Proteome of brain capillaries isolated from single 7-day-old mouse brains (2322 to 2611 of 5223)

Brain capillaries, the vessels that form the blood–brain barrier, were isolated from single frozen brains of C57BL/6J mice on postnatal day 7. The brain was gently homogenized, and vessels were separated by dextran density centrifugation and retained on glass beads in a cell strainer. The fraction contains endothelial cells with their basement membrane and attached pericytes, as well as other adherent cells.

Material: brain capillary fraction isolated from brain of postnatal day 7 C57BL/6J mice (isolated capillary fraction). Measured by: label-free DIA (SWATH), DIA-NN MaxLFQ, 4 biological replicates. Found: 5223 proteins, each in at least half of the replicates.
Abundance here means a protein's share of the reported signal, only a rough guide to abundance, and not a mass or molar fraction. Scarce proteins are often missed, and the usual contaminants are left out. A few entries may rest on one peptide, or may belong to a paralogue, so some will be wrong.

Serine/threonine-protein kinase PAK 1 (Pak1/Pak3/Pak2): 33 ppm; Enoyl-CoA hydratase domain-containing protein 2, mitochondrial (Echdc2): 33 ppm; Dehydrogenase/reductase SDR family member 13 (Dhrs13): 33 ppm; Double-strand-break repair protein rad21 homolog (Rad21): 33 ppm; Protein S100-A6 (S100a6): 33 ppm, found in 3 of 4; Clusterin (Clu): 33 ppm; Protein tweety homolog 2 (Ttyh2): 33 ppm; Mitogen-activated protein kinase 1 (Mapk1): 33 ppm; ATP-binding cassette sub-family F member 1 (Abcf1): 33 ppm; Delta(24)-sterol reductase (Dhcr24): 33 ppm; Serine/threonine-protein phosphatase 6 regulatory subunit 1 (Ppp6r1): 33 ppm; ERO1-like protein alpha (Ero1a): 33 ppm; Carbonic anhydrase 2 (Ca2): 33 ppm; Trimethyllysine dioxygenase, mitochondrial (Tmlhe): 32 ppm; SRA stem-loop-interacting RNA-binding protein, mitochondrial (Slirp): 32 ppm; Peptidyl-prolyl cis-trans isomerase FKBP3 (Fkbp3): 32 ppm; Mammalian ependymin-related protein 1 (Epdr1): 32 ppm; Protein S100-A16 (S100a16): 32 ppm; Transmembrane protein 205 (Tmem205): 32 ppm.
Eukaryotic translation initiation factor 3 subunit J-A (Eif3j1/Eif3j2): 32 ppm; Nucleolar complex protein 4 homolog (Noc4l): 32 ppm; Plakophilin-4 (Pkp4): 32 ppm; Calcium uptake protein 1, mitochondrial (Micu1): 32 ppm; Hepatocyte growth factor-regulated tyrosine kinase substrate (Hgs): 32 ppm; Sorting nexin-18 (Snx18): 32 ppm; Dermatopontin (Dpt): 32 ppm; Astrocytic phosphoprotein PEA-15 (Pea15): 32 ppm; Upstream stimulatory factor 1 (Usf1): 32 ppm; Y-box-binding protein 3 (Ybx3): 32 ppm; Nuclear pore complex protein Nup54 (Nup54): 32 ppm; Activity-dependent neuroprotector homeobox protein (Adnp): 32 ppm; Type 2 phosphatidylinositol 4,5-bisphosphate 4-phosphatase (Pip4p2): 32 ppm; Large ribosomal subunit protein uL1m (Mrpl1): 32 ppm; Oxoglutarate dehydrogenase (succinyl-transferring) (Ogdhl): 32 ppm; Exocyst complex component 4 (Exoc4): 32 ppm; Coatomer subunit epsilon (Cope): 32 ppm; Transmembrane anterior posterior transformation protein 1 (Tapt1): 32 ppm; Tetraspanin-31 (Tspan31): 32 ppm.
Ceramide synthase 5 (Cers5): 32 ppm; Glutathione S-transferase Mu 5 (Gstm5): 32 ppm; Protein MIX23 (Mix23): 32 ppm; Proton-activated chloride channel (Pacc1): 32 ppm; Aspartate aminotransferase, cytoplasmic (Got1): 32 ppm; ADP-ribosylation factor-like protein 6-interacting protein 6 (Arl6ip6): 32 ppm; Large proline-rich protein BAG6 (Bag6): 32 ppm; Small ribosomal subunit protein mS26 (Mrps26): 32 ppm; Ribonucleoprotein PTB-binding 1 (Raver1): 32 ppm; 5'-nucleotidase domain-containing protein 3 (Nt5dc3): 32 ppm; A-kinase anchor protein 8 (Akap8): 32 ppm; Renin receptor (Atp6ap2): 32 ppm; Ubiquitin-conjugating enzyme E2 N (Ube2n): 32 ppm; WD repeat-containing protein 37 (Wdr37): 32 ppm; Alpha/beta hydrolase domain-containing protein 17A (Abhd17a): 32 ppm; Charged multivesicular body protein 1B2 (Chmp1b2): 32 ppm; Centrosomal protein of 170 kDa (Cep170): 32 ppm; C-terminal-binding protein 2 (Ctbp2): 32 ppm; Fructose-bisphosphate aldolase C (Aldoc): 32 ppm.
Elongation factor Ts, mitochondrial (Tsfm): 32 ppm; Peptidyl-prolyl cis-trans isomerase E (Ppie): 32 ppm; Alpha-1-antitrypsin 1-1 (Serpina1a/Serpina1c): 32 ppm; Small ribosomal subunit protein bS6m (Mrps6): 32 ppm; Abl interactor 1 (Abi1): 32 ppm; Immunoglobulin superfamily member 8 (Igsf8): 32 ppm; Cofilin-2 (Cfl2): 32 ppm; Solute carrier family 23 member 2 (Slc23a2): 32 ppm; Alanine--tRNA ligase, cytoplasmic (Aars1): 32 ppm; Polyprenal reductase (Srd5a3): 32 ppm; CUGBP Elav-like family member 4 (Celf4): 32 ppm; Probable ATP-dependent RNA helicase DDX27 (Ddx27): 32 ppm; SUN domain-containing protein 1 (Sun1): 32 ppm; Protein BRICK1 (Brk1): 32 ppm; Nucleobindin-2 (Nucb2): 32 ppm; Nuclear factor 1 B-type (Nfib): 31 ppm; Adenylate kinase 4, mitochondrial (Ak4): 31 ppm; Prothymosin alpha (Ptma): 31 ppm; Switch-associated protein 70 (Swap70): 31 ppm.
Flotillin-2 (Flot2): 31 ppm; Solute carrier family 53 member 1 (Xpr1): 31 ppm; Nucleolysin TIAR (Tial1): 31 ppm; Ectonucleotide pyrophosphatase/phosphodiesterase family member 1 (Enpp1): 31 ppm; Cysteine desulfurase (Nfs1): 31 ppm; Arylsulfatase B (Arsb): 31 ppm; THO complex subunit 5 homolog (Thoc5): 31 ppm; Lysosomal cobalamin transport escort protein LMBD1 (Lmbrd1): 31 ppm; Mitochondrial pyruvate carrier 1 (Mpc1): 31 ppm; Formin-like protein 3 (Fmnl3): 31 ppm; Exosome complex component RRP45 (Exosc9): 31 ppm; Reticulocalbin-2 (Rcn2): 31 ppm; Exosome RNA helicase MTR4 (Mtrex): 31 ppm; Fermitin family homolog 2 (Fermt2): 31 ppm; Adenosylhomocysteinase (Ahcy): 31 ppm; Dipeptidyl peptidase 2 (Dpp7): 31 ppm; HECT domain E3 ubiquitin protein ligase 4 (Hectd4): 31 ppm; Adenosine 3'-phospho 5'-phosphosulfate transporter 1 (Slc35b2): 31 ppm; Melanoma-associated antigen D1 (Maged1): 31 ppm.
ERC protein 2 (Erc2/Erc1): 31 ppm; Phenylalanine--tRNA ligase alpha subunit (Farsa): 31 ppm; Exocyst complex component 2 (Exoc2): 31 ppm; Asporin (Aspn): 31 ppm; Tubulin beta-4A chain (Tubb4a): 31 ppm; Kinectin (Ktn1): 31 ppm; Probable ATP-dependent RNA helicase DDX41 (Ddx41): 31 ppm; Rho guanine nucleotide exchange factor 1 (Arhgef1): 31 ppm; Probable leucine--tRNA ligase, mitochondrial (Lars2): 31 ppm; Synaptobrevin homolog YKT6 (Ykt6): 31 ppm; Actin filament-associated protein 1 (Afap1): 31 ppm; Methylcrotonoyl-CoA carboxylase beta chain, mitochondrial (Mccc2): 31 ppm; Synaptic vesicle membrane protein VAT-1 homolog-like (Vat1l): 31 ppm; Ribosome production factor 2 homolog (Rpf2): 31 ppm; Neuropilin-2 (Nrp2): 31 ppm; Store-operated calcium entry-associated regulatory factor (Saraf): 31 ppm; tRNA (34-2'-O)-methyltransferase regulator WDR6 (Wdr6): 31 ppm; Protein HID1 (Hid1): 31 ppm; AP-3 complex subunit beta-1 (Ap3b1): 31 ppm.
Huntingtin-associated protein 1 (Hap1): 31 ppm; Nuclear envelope integral membrane protein 1 (Nemp1): 31 ppm; BOS complex subunit TMEM147 (Tmem147): 31 ppm; CUGBP, Elav-like family member 5 (Celf5): 31 ppm; GDP-fucose protein O-fucosyltransferase 4 (Fut11): 31 ppm; Neurabin-2 (Ppp1r9b): 31 ppm; Two pore calcium channel protein 1 (Tpcn1): 31 ppm; Oligoribonuclease, mitochondrial (Rexo2): 31 ppm; LYR motif-containing protein 4 (Lyrm4): 31 ppm; Importin subunit alpha-5 (Kpna1): 31 ppm; Small ribosomal subunit protein uS15m (Mrps15): 31 ppm; Retrovirus-related Env polyprotein from Fv-4 locus (Fv4): 31 ppm; LanC-like protein 2 (Lancl2): 31 ppm; Chloride channel CLIC-like protein 1 (Clcc1): 31 ppm; Heterogeneous nuclear ribonucleoprotein H2 (Hnrnph2): 31 ppm; Indoleamine 2,3-dioxygenase 1 (Ido1): 31 ppm, found in 3 of 4; Exocyst complex component 8 (Exoc8): 31 ppm; Plasminogen receptor (KT) (Plgrkt): 31 ppm; ATP-dependent RNA helicase DHX30 (Dhx30): 31 ppm.
La-related protein 1 (Larp1): 31 ppm; Transcription initiation factor IIA subunit 1 (Gtf2a1): 31 ppm; Transducin beta-like protein 3 (Tbl3): 31 ppm; Lipase maturation factor 1 (Lmf1): 30 ppm; Insulin-degrading enzyme (Ide): 30 ppm; Desmoplakin (Dsp): 30 ppm; Fibronectin type III and SPRY domain-containing protein 1 (Fsd1): 30 ppm, found in 3 of 4; Scaffold protein ILK (Ilk): 30 ppm; Glutathione S-transferase P 1 (Gstp1): 30 ppm; RRP12-like protein (Rrp12): 30 ppm; Caskin-1 (Caskin1): 30 ppm; Large ribosomal subunit protein mL40 (Mrpl40): 30 ppm; Lysophosphatidic acid receptor 1 (Lpar1): 30 ppm; Myosin-3 (Myh3/Myh8/Myh1): 30 ppm, found in 2 of 4; Cytoplasmic polyadenylation element-binding protein 4 (Cpeb4): 30 ppm; RNA binding protein fox-1 homolog 2 (Rbfox2/Rbfox1): 30 ppm; Transmembrane 7 superfamily member 3 (Tm7sf3): 30 ppm; Paladin (Pald1): 30 ppm; Alpha-methylacyl-CoA racemase (Amacr): 30 ppm.
Mitochondrial glutathione transporter SLC25A40 (Slc25a40): 30 ppm; Cell surface hyaluronidase (Cemip2): 30 ppm; Prostaglandin E synthase 2 (Ptges2): 30 ppm; Cytoplasmic protein NCK2 (Nck2): 30 ppm; Tripartite motif-containing protein 2 (Trim2): 30 ppm; 3-oxoacyl-[acyl-carrier-protein] synthase, mitochondrial (Oxsm): 30 ppm; Serine--tRNA ligase, cytoplasmic (Sars1): 30 ppm; Ribosome biogenesis protein BOP1 (Bop1): 30 ppm; Nuclear transport factor 2 (Nutf2): 30 ppm; Carbonic anhydrase 12 (Ca12): 30 ppm; Transmembrane protein 201 (Tmem201): 30 ppm; Cleavage and polyadenylation specificity factor subunit 2 (Cpsf2): 30 ppm; Golgi-specific brefeldin A-resistance guanine nucleotide exchange factor 1 (Gbf1): 30 ppm; LIM and senescent cell antigen-like-containing domain protein 1 (Lims1): 30 ppm; Protocadherin gamma C3 (Pcdhgc3): 30 ppm; Reactive oxygen species modulator 1 (Romo1): 30 ppm; Actin-binding protein WASF2 (Wasf2): 30 ppm; COP9 signalosome complex subunit 6 (Cops6): 30 ppm; Thiosulfate sulfurtransferase (Tst): 30 ppm.
Tumor protein D54 (Tpd52l2): 30 ppm; ATP-citrate synthase (Acly): 30 ppm; Dystrophin (Dmd): 30 ppm; Cell division cycle protein 23 homolog (Cdc23): 30 ppm; Sodium- and chloride-dependent GABA transporter 1 (Slc6a1): 30 ppm; Mitochondrial inner membrane m-AAA protease component AFG3L1 (Afg3l1): 30 ppm; Spermatid perinuclear RNA-binding protein (Strbp/Ilf3): 30 ppm; Ganglioside-induced differentiation-associated protein 1 (Gdap1): 30 ppm; Importin subunit alpha-3 (Kpna4/Kpna3): 30 ppm; Prolyl 3-hydroxylase 1 (P3h1): 30 ppm; Actin-related protein 2/3 complex subunit 5-like protein (Arpc5l): 30 ppm; Zinc finger protein 362 (Zfp362): 30 ppm; V-type proton ATPase subunit H (Atp6v1h): 30 ppm; Haloacid dehalogenase-like hydrolase domain-containing protein 3 (Hdhd3): 30 ppm; Transcriptional repressor p66 alpha (Gatad2a): 30 ppm; Transmembrane emp24 domain-containing protein 3 (Tmed3): 30 ppm; ELAV-like protein 2 (Elavl2/Elavl3/Elavl4): 30 ppm; Tripeptidyl-peptidase 2 (Tpp2): 30 ppm; Protein RUFY3 (Rufy3): 30 ppm.
Spermidine synthase (Srm): 30 ppm; F-box and WD-40 domain protein 9 (Fbxw9): 30 ppm; Neuropilin-1 (Nrp1): 30 ppm; Aminoacyl tRNA synthase complex-interacting multifunctional protein 1 (Aimp1): 30 ppm; Polyglutamine-binding protein 1 (Pqbp1): 29 ppm; Copper transport protein ATOX1 (Atox1): 29 ppm; Ubiquitin-conjugating enzyme E2 variant 2 (Ube2v2): 29 ppm; Rho guanine nucleotide exchange factor 7 (Arhgef7): 29 ppm; Cytochrome P450 CYP4F16 (Cyp4f13): 29 ppm; Diacylglycerol kinase zeta (Dgkz): 29 ppm; Complement C1q tumor necrosis factor-related protein 4 (C1qtnf4): 29 ppm; MAU2 chromatid cohesion factor homolog (Mau2): 29 ppm; Very-long-chain (3R)-3-hydroxyacyl-CoA dehydratase 2 (Hacd2): 29 ppm; Translationally-controlled tumor protein (Tpt1): 29 ppm; Prefoldin subunit 6 (Pfdn6): 29 ppm; Mitochondrial import inner membrane translocase subunit Tim23 (Timm23): 29 ppm; E3 ubiquitin-protein ligase CHIP (Stub1): 29 ppm; Protein phosphatase 1 regulatory subunit 21 (Ppp1r21): 29 ppm; Protein MAK16 homolog (Mak16): 29 ppm.
von Willebrand factor A domain-containing protein 5A (Vwa5a): 29 ppm; Rootletin (Crocc): 29 ppm; Elongator complex protein 2 (Elp2): 29 ppm; Replication factor C subunit 4 (Rfc4): 29 ppm; DNA-directed RNA polymerases I, II, and III subunit RPABC2 (Polr2f): 29 ppm; B-cell receptor-associated protein 29 (Bcap29): 29 ppm; Putative RNA-binding protein 15B (Rbm15b): 29 ppm; Structural maintenance of chromosomes flexible hinge domain-containing protein 1 (Smchd1): 29 ppm; Electrogenic aspartate/glutamate antiporter SLC25A13, mitochondrial (Slc25a13): 29 ppm; Epimerase family protein SDR39U1 (Sdr39u1): 29 ppm; Large ribosomal subunit protein mL50 (Mrpl50): 29 ppm; Synaptosomal-associated protein 29 (Snap29): 29 ppm; Disks large homolog 1 (Dlg1): 29 ppm; Calcium-independent phospholipase A2-gamma (Pnpla8): 29 ppm; Lipoma-preferred partner homolog (Lpp): 29 ppm; Very long chain fatty acid elongase 1 (Elovl1): 29 ppm; RNA polymerase-associated protein CTR9 homolog (Ctr9): 29 ppm; Ral GTPase-activating protein subunit beta (Ralgapb): 29 ppm; Tapasin-related protein (Tapbpl): 29 ppm.
3'-5' RNA helicase YTHDC2 (Ythdc2): 29 ppm; Protein IWS1 homolog (Iws1): 29 ppm; Rab3 GTPase-activating protein non-catalytic subunit (Rab3gap2): 29 ppm; Twinfilin-1 (Twf1): 29 ppm; Lysine-specific demethylase PHF2 (Phf2): 29 ppm; Rho GTPase-activating protein 29 (Arhgap29): 29 ppm; V-type proton ATPase subunit F (Atp6v1f): 29 ppm; Metalloreductase STEAP4 (Steap4): 29 ppm; Tissue-type plasminogen activator (Plat): 29 ppm; U4/U6.U5 tri-snRNP-associated protein 1 (Sart1): 29 ppm; Proton-transporting V-type ATPase complex assembly regulator TMEM9 (Tmem9/Tmem9b): 29 ppm, found in 3 of 4; Myotrophin (Mtpn): 29 ppm; Splicing factor 3A subunit 2 (Sf3a2): 29 ppm; Ubiquitin carboxyl-terminal hydrolase 5 (Usp5): 29 ppm; Thrombospondin type-1 domain-containing protein 1 (Thsd1): 29 ppm; Eukaryotic peptide chain release factor GTP-binding subunit ERF3B (Gspt2/Gspt1): 29 ppm, found in 3 of 4; Malignant T-cell-amplified sequence 1 (Mcts1): 29 ppm, found in 3 of 4; FRAS1-related extracellular matrix protein 1 (Frem1): 29 ppm; Coatomer subunit zeta-1 (Copz1): 29 ppm.
Bridging integrator 2 (Bin2/Bin1/Amph): 29 ppm; Disco-interacting protein 2 homolog B (Dip2b): 29 ppm; MICOS complex subunit Mic10 (Micos10): 29 ppm; EGF-containing fibulin-like extracellular matrix protein 2 (Efemp2): 28 ppm; Coronin-1A (Coro1a): 28 ppm; Calpain small subunit 1 (Capns1): 28 ppm; Endosome/lysosome-associated apoptosis and autophagy regulator 1 (Elapor1): 28 ppm; Small ribosomal subunit protein uS17m (Mrps17): 28 ppm; Ribosome biogenesis protein NSA2 homolog (Nsa2): 28 ppm; Signal transducing adapter molecule 1 (Stam): 28 ppm; Protein furry homolog (Fry): 28 ppm; Protein polybromo-1 (Pbrm1): 28 ppm; Beta-1,4-galactosyltransferase 1 (B4galt1): 28 ppm; SH3 domain-binding protein 4 (Sh3bp4): 28 ppm; Cadherin-2 (Cdh2): 28 ppm; PRKCA-binding protein (Pick1): 28 ppm; Microtubule-associated serine/threonine-protein kinase 1 (Mast1): 28 ppm; WW domain-binding protein 11 (Wbp11): 28 ppm; Transmembrane protein 223 (Tmem223): 28 ppm.
Kinesin light chain 2 (Klc2/Klc4): 28 ppm; Transcription initiation factor TFIID subunit 9B (Taf9b): 28 ppm; Disabled homolog 2 (Dab2): 28 ppm; cGMP-dependent 3',5'-cyclic phosphodiesterase (Pde2a): 28 ppm; Dynactin subunit 4 (Dctn4): 28 ppm; Mitochondrial coenzyme A transporter SLC25A42 (Slc25a42): 28 ppm; Dihydropteridine reductase (Qdpr): 28 ppm; CAP-Gly domain-containing linker protein 1 (Clip1/Clip2): 28 ppm; RNA-binding protein 10 (Rbm10): 28 ppm; Neuronal-specific septin-3 (Septin3): 28 ppm; Phosphoglucomutase-1 (Pgm1): 28 ppm; AP2-associated protein kinase 1 (Aak1): 28 ppm; Muscleblind-like protein 2 (Mbnl2/Mbnl1): 28 ppm; Large ribosomal subunit protein uL18m (Mrpl18): 28 ppm; Protein transport protein Sec61 subunit alpha isoform 2 (Sec61a2): 28 ppm; Adenylate kinase isoenzyme 1 (Ak1): 28 ppm; Nucleosome assembly protein 1-like 4 (Nap1l4): 28 ppm; Vasodilator-stimulated phosphoprotein (Vasp): 28 ppm; Protein spinster homolog 1 (Spns1): 28 ppm.
Cleavage stimulation factor subunit 3 (Cstf3): 28 ppm; Calcium/calmodulin-dependent protein kinase type II subunit gamma (Camk2g): 28 ppm; Transmembrane protein 87A (Tmem87a): 28 ppm; Purine nucleoside phosphorylase (Pnp): 28 ppm; Striatin (Strn): 28 ppm.